Slc8a3 Sodium/calcium exchanger 3 in Mus musculus

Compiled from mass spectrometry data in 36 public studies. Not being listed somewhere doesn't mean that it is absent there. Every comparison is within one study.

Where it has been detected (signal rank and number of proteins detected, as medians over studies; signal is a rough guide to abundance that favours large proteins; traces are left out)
- thalamus: rank 2600 of 8800 (1 study)
- retina: rank 2700 of 6700 (4 studies, 1800 to 4200)
- striatum: rank 3400 of 7800 (3 studies, 1900 to 3500)
- hypothalamus: rank 3400 of 7100 (2 studies, 3100 to 3700)
- cerebellum: rank 3300 of 6600 (3 studies, 2200 to 4300)
- neural retina: rank 3000 of 5300 (1 study)
- hippocampus: rank 3600 of 7300 (3 studies, 3200 to 4800)
- brain: rank 3500 of 6800 (12 studies, middle half 3100 to 4200)
- diaphragm: rank 3600 of 6100 (1 study)
- cerebral cortex: rank 4400 of 7600 (2 studies, 4300 to 4500)
- cortical neurons: rank 5000 of 8600 (1 study)
- primary neurons: rank 5200 of 9200 (1 study)
- liver: rank 6700 of 11000 (1 study)
- kidney: rank 7000 of 11000 (1 study)

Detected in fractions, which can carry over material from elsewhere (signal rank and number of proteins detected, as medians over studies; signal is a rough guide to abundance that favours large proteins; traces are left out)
- retina, membranes: rank 960 of 4200 (1 study)
- cerebral cortex, synaptosomes: rank 1800 of 8100 (1 study)

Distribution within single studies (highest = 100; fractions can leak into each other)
- hippocampus 100, cerebellum 77, cerebral cortex 38
- brain 100, liver 28, kidney 25
- tectum 100, striatum 74, olfactory bulb 58, cerebellum 57, down to hippocampus 30

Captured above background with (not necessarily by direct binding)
- biotinylated proteins captured from hippocampal CA1 of mice; PSD95-TurboID in stratum oriens vs control TurboID: 2.5-fold (n=4)

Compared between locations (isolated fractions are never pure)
- Mus musculus; dorsal spinal cord vs dorsal root ganglia: 4.3-fold higher (n=6)
- Mus musculus; kidney vs brain: 4-fold lower (n=2)
- Mus musculus; liver vs brain: 3.6-fold lower (n=2)